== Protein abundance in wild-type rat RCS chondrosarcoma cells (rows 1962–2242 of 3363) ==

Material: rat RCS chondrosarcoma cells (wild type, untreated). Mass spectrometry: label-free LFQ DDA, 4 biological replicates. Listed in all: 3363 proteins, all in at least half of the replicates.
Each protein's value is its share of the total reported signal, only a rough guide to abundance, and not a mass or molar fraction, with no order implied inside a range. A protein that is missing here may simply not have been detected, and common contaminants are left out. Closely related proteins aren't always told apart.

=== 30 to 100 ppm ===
symbol	name
Aaas	Aladin
Aacs	Acetoacetyl-CoA synthetase
Abcd3	ATP-binding cassette sub-family D member 3
Abhd14b	Putative protein-lysine deacylase ABHD14B
Acin1	Apoptotic chromatin condensation inducer in the nucleus
Agk	Acylglycerol kinase, mitochondrial
Agpat5	
Agps	Alkylglycerone-phosphate synthase
Ahcyl1	S-adenosylhomocysteine hydrolase-like protein 1
Aldh6a1	Methylmalonate-semialdehyde/malonate-semialdehyde dehydrogenase [acylating], mitochondrial
Anapc4	Anaphase-promoting complex subunit 4
Appl1	Adaptor protein, phosphotyrosine interacting with PH domain and leucine zipper 1
Arf2	ADP-ribosylation factor 2
Arfgap3	ADP-ribosylation factor GTPase-activating protein 3
Arfgef2	Brefeldin A-inhibited guanine nucleotide-exchange protein 2
Arg2	Arginase-2, mitochondrial
Armc8	Armadillo repeat-containing protein 8
Arpp19	cAMP-regulated phosphoprotein 19
Asnsd1	Asparagine synthetase domain-containing protein 1
Atp6v0a1	V-type proton ATPase 116 kDa subunit a 1
Baz1b	
Bckdha	2-oxoisovalerate dehydrogenase subunit alpha, mitochondrial
Blvra	Biliverdin reductase A
Bms1	BMS1 ribosome biogenesis factor
Brd4	Bromodomain containing 4
Carnmt1	Carnosine N-methyltransferase
Cbr3	Carbonyl reductase [NADPH] 3
Cdc42bpa	Serine/threonine-protein kinase MRCK alpha
Cdc73	Parafibromin
Cdipt	CDP-diacylglycerol--inositol 3-phosphatidyltransferase
Cdk11b	Cyclin-dependent kinase 11B
Cdk5	Cyclin-dependent kinase 5
Cfap20	Cilia- and flagella-associated protein 20
Chrac1	
Chtf18	Chromosome transmission fidelity factor 18
Cmss1	Protein CMSS1
Cnot10	CCR4-NOT transcription complex subunit 10
Cog2	Conserved oligomeric Golgi complex subunit 2
Cog7	Conserved oligomeric Golgi complex subunit 7
Col15a1	Collagen alpha-1(XV) chain
Col27a1	Collagen alpha-1(XXVII) chain
Comt	Catechol O-methyltransferase
Comtd1	Catechol-O-methyltransferase domain containing 1
Cops7b	COP9 signalosome subunit 7B
Cpsf3	Cleavage and polyadenylation specific factor 3
Cpt1a	Carnitine O-palmitoyltransferase 1, liver isoform
Crmp1	Dihydropyrimidinase-related protein 1
Ctr9	RNA polymerase-associated protein CTR9 homolog
Cul4b	Cullin-4B
Cwf19l1	CWF19-like protein 1
Cyb5a	Cytochrome b5
Cyb5r1	NADH-cytochrome b5 reductase 1
Cybc1	Cytochrome b-245 chaperone 1
Dab2	Disabled homolog 2
Dcp1a	5'-(N(7)-methylguanosine 5'-triphospho)-[mRNA] hydrolase
Ddx31	ATP-dependent RNA helicase
Ddx46	Probable ATP-dependent RNA helicase DDX46
Ddx49	Probable ATP-dependent RNA helicase DDX49
Dennd10	DENN domain containing 10
Dhcr7	7-dehydrocholesterol reductase
Dhx33	ATP-dependent RNA helicase DHX33
Dhx36	ATP-dependent DNA/RNA helicase DHX36
Dnajb1	DnaJ (Hsp40) homolog, subfamily B, member 1 (Predicted), isoform CRA_b
Dnajc3	DnaJ homolog subfamily C member 3
Dnajc9	DnaJ homolog subfamily C member 9
Drap1	Dr1-associated corepressor
Duox2/Duox1	Dual oxidase 2
Echdc1	Ethylmalonyl-CoA decarboxylase
Edf1	Endothelial differentiation-related factor 1
Eefsec	Eukaryotic elongation factor, selenocysteine-tRNA-specific
Egln1	Egl nine homolog 1
Eif2b2	Translation initiation factor eIF2B subunit beta
Eif2b3	Translation initiation factor eIF2B subunit gamma
Eif2b4	Translation initiation factor eIF2B subunit delta
Erlec1	Endoplasmic reticulum lectin
Fam136a	Protein FAM136A
Fhip2a	FHF complex subunit HOOK interacting protein 2A
Fis1	Mitochondrial fission 1 protein
G6pc3	Glucose-6-phosphatase 3
Gabarapl1/Gabarap	Gamma-aminobutyric acid receptor-associated protein-like 1
Gabpa	GA binding protein transcription factor subunit alpha
Galnt1	Polypeptide N-acetylgalactosaminyltransferase 1
Gatad2a	GATA zinc finger domain containing 2A
Gclc	Glutamate--cysteine ligase catalytic subunit
Gga1	Golgi associated, gamma adaptin ear containing, ARF binding protein 1
Ggt7	Glutathione hydrolase 7
Gid8	
Gigyf2	GRB10 interacting GYF protein 2
Glb1l	Galactosidase, beta 1-like
Gng12	Guanine nucleotide-binding protein subunit gamma
Golga3	Golgin A3
Golga5	Golgin subfamily A member 5
Golm2	Protein GOLM2
Gosr1	Golgi SNAP receptor complex member 1
Gpaa1	GPI-anchor transamidase component GPAA1
Gpx7	Glutathione peroxidase
Gtf2f1	General transcription factor IIF subunit 1
Guk1	Guanylate kinase
Hdhd2	Haloacid dehalogenase-like hydrolase domain-containing protein 2
Hgh1	Protein HGH1 homolog
Hspa14	Heat shock 70 kDa protein 14
Ilvbl	2-hydroxyacyl-CoA lyase 2
Ints14	Integrator complex subunit 14
Iqcb1	IQ motif containing B1
Iqsec1	IQ motif and SEC7 domain-containing protein 1
Irak1	Interleukin-1 receptor-associated kinase 1
Islr	Immunoglobulin superfamily containing leucine-rich repeat protein
Kif15	Kinesin-like protein KIF15
Kif21a	Kinesin-like protein
Kif2a	Kinesin-like protein KIF2A
Kntc1	Kinetochore associated 1
Lamtor1	Ragulator complex protein LAMTOR1
Lancl2	LanC-like protein 2
Lclat1	Lysocardiolipin acyltransferase 1
Limd1	LIM domain-containing protein 1
Llgl1	Lethal(2) giant larvae protein homolog 1
LOC100911713	
Loxl4	Lysyl oxidase homolog 4
Lpgat1	Lysophosphatidylglycerol acyltransferase 1
Lsm7	
Maged2	Melanoma-associated antigen D1
Man1b1	Endoplasmic reticulum mannosyl-oligosaccharide 1,2-alpha-mannosidase
Man2a1	Alpha-mannosidase 2
Maoa	Amine oxidase [flavin-containing] A
Mapkapk2	
Mbd3	Methyl-CpG binding domain protein 3
Mcu	Calcium uniporter protein
Mdp1	Magnesium-dependent phosphatase 1
Metap1	Methionine aminopeptidase 1
Mgat4a	Alpha-1,3-mannosyl-glycoprotein 4-beta-N-acetylglucosaminyltransferase A
Mmut	Methylmalonyl-CoA mutase, mitochondrial
Morf4l1	Mortality factor 4-like protein 1
Mpc2	Mitochondrial pyruvate carrier 2
Mri1	Methylthioribose-1-phosphate isomerase
Mrpl37	Large ribosomal subunit protein mL37
Mrpl38	Large ribosomal subunit protein mL38
Mrps27	Small ribosomal subunit protein mS27
Mrps34	SplA/ryanodine receptor domain and SOCS box containing 3
Mrps35	Mitochondrial ribosomal protein S35
Mrps7	Small ribosomal subunit protein uS7m
Mt-nd4	NADH-ubiquinone oxidoreductase chain 4
Mtarc2	Mitochondrial amidoxime reducing component 2
Mtm1	Myotubularin
Mtor	Serine/threonine-protein kinase mTOR
Mtus1	Microtubule-associated tumor suppressor 1 homolog
Myo1c	Unconventional myosin-Ic
Myo1e	Unconventional myosin-Ie
Nck2	Cytoplasmic protein
Necap1	Adaptin ear-binding coat-associated protein 1
Nek9	non-specific serine/threonine protein kinase
Neo1	Neogenin
Nisch	Nischarin
Nle1	Notchless protein homolog 1
Noc3l	Nucleolar complex protein 3 homolog
Npm3	Nucleoplasmin-3
Nsun5	28S rRNA (cytosine-C(5))-methyltransferase
Nub1	Negative regulator of ubiquitin-like proteins 1
Nudcd2	NudC domain-containing protein 2
Nudt5	ADP-sugar pyrophosphatase
Nxf1	Nuclear RNA export factor 1
Ogdhl	2-oxoglutarate dehydrogenase-like, mitochondrial
P56571	ES1 protein homolog, mitochondrial
Pabpn1	Polyadenylate-binding protein 2
Paf1	RNA polymerase II-associated factor 1 homolog
Pafah1b3	Platelet-activating factor acetylhydrolase IB subunit alpha1
Papola	Poly(A) polymerase
Pcnp	PEST proteolytic signal-containing nuclear protein
Pcyt2	Ethanolamine-phosphate cytidylyltransferase
Pde4dip	Myomegalin
Pdhx	Dihydrolipoamide acetyltransferase component of pyruvate dehydrogenase complex
Pdlim1	PDZ and LIM domain protein 1
Pdpk1	3-phosphoinositide-dependent protein kinase 1
Pdxk	Pyridoxal kinase
Pfkp	ATP-dependent 6-phosphofructokinase, platelet type
Pgam5	Serine/threonine-protein phosphatase PGAM5, mitochondrial
Pi4ka	Phosphatidylinositol 4-kinase alpha
Pola2	DNA polymerase alpha subunit B
Polb	DNA polymerase beta
Poldip3	DNA polymerase delta interacting protein 3
Polr1a	DNA-directed RNA polymerase I subunit RPA1
Polr2e	DNA-directed RNA polymerases I, II, and III subunit RPABC1
Ppp1r9b	Neurabin-2
Prpf31	U4/U6 small nuclear ribonucleoprotein Prp31
Prrc2a	Protein PRRC2A
Psmg3	Proteasome assembly chaperone 3
Psmg4	Psmg4 protein
Ptbp3	Polypyrimidine tract-binding protein 3
Ptk2	Focal adhesion kinase 1
Ptp4a1	Protein tyrosine phosphatase type IVA 1
Ptpmt1	Phosphatidylglycerophosphatase and protein-tyrosine phosphatase 1
Pwp1	PWP1 homolog, endonuclein
Pxn	Paxillin
Rab34	Ras-related protein Rab-34
Rad21	
Rad50	DNA repair protein RAD50
Raly	RCG37353, isoform CRA_b
Rasa3	Ras GTPase-activating protein 3
Rbm17	Splicing factor 45
Rcl1	RNA 3'-terminal phosphate cyclase-like protein
Rfc1	Replication factor C subunit 1
Rfc4	Replication factor C subunit 4
Rif1	Replication timing regulatory factor 1
Ripor2/Ftl1	Rho family-interacting cell polarization regulator 2
Rnmt	mRNA cap guanine-N(7) methyltransferase
Rpap1	RNA polymerase II-associated protein 1
Rpl37a	Large ribosomal subunit protein eL43
Rrm2b	ribonucleoside-diphosphate reductase
Rrs1	Ribosome biogenesis regulatory protein homolog
Sar1b	Small COPII coat GTPase SAR1B
Sdad1	Protein SDA1 homolog
Sel1l	Protein sel-1 homolog 1
Serpinb8	Serpin B12
Sf3a2	Splicing factor 3A subunit 2
Sfr1	Swi5-dependent recombination DNA repair protein 1 homolog
Sgpl1	Sphingosine-1-phosphate lyase 1
Sgsh	
Shcbp1	SHC SH2 domain-binding protein 1
Sin3a	Paired amphipathic helix protein Sin3a
Slc26a2	Sulfate transporter
Slc2a1	Solute carrier family 2, facilitated glucose transporter member 1
Slc35b1	Solute carrier family 35 member B1
Slc7a6	Y+L amino acid transporter 2
Snap23	Synaptosomal-associated protein 23
Snrnp40	U5 small nuclear ribonucleoprotein 40 kDa protein
Snrpb2	Small nuclear ribonucleoprotein polypeptide B2
Snx4	Sorting nexin 4
Stag2	Cohesin subunit SA
Stau1	Double-stranded RNA-binding protein Staufen homolog 1
Stim1	Stromal interaction molecule 1
Stk3	Serine/threonine-protein kinase 3
Strn	Striatin
Stub1	E3 ubiquitin-protein ligase CHIP
Sumf1	Formylglycine-generating enzyme
Suox	Sulfite oxidase, mitochondrial
Supt5h	Transcription elongation factor SPT5
Taf15	TATA-box binding protein associated factor 15
Tamm41	Phosphatidate cytidylyltransferase, mitochondrial
Tapbp	TAP binding protein
Terf2	Telomeric repeat-binding factor
Tfam	Transcription factor A, mitochondrial
Tfip11	Tuftelin-interacting protein 11
Tgm2	Protein-glutamine gamma-glutamyltransferase 2
Thoc5	THO complex subunit 5 homolog
Thy1	Thy-1 membrane glycoprotein
Tmem109	Voltage-gated monoatomic cation channel TMEM109
Tmem120a	Transmembrane protein 120A
Tmem209	Transmembrane protein 209
Tmem87a	Transmembrane protein 87A
Tmx1	Thioredoxin-related transmembrane protein 1
Tmx4	Thioredoxin-related transmembrane protein 4
Tns2	Tensin 2
Tomm22	Mitochondrial import receptor subunit TOM22 homolog
Tomm7	Mitochondrial import receptor subunit TOM7 homolog
Tor1aip2	Torsin-1A-interacting protein 2
Tram1	Translocating chain-associated membrane protein 1
Trappc11	Trafficking protein particle complex subunit 11
Tsen34	tRNA-splicing endonuclease subunit Sen34
Ttc1	Tetratricopeptide repeat protein 1
Ttc27	Tetratricopeptide repeat protein 27
Ubl4a	Ubiquitin-like protein 4A
Ubr7	Putative E3 ubiquitin-protein ligase UBR7
Urb2	URB2 ribosome biogenesis homolog
Urm1	Ubiquitin-related modifier 1
Utp15	U3 small nucleolar RNA-associated protein 15 homolog
Utp25	U3 small nucleolar RNA-associated protein 25 homolog
Utp4	U3 small nucleolar RNA-associated protein 4 homolog
Utrn	Utrophin
Vamp3/Vamp2	Vesicle-associated membrane protein 3
Vamp8	Vesicle-associated membrane protein 8
Vasn	Vasorin
Vmp1	Vacuole membrane protein 1
Vps35l	VPS35 endosomal protein-sorting factor-like
Washc1	WASH complex subunit 1
Wdr26	WD repeat-containing protein 26
Wdr5	WD repeat-containing protein 5
Wdr55	WD repeat-containing protein 55
Xab2	Pre-mRNA-splicing factor SYF1
Xrcc5	X-ray repair cross-complementing protein 5
Yars2	Tyrosine--tRNA ligase, mitochondrial
Yif1b	Protein YIF1B
Yipf3	Protein YIPF3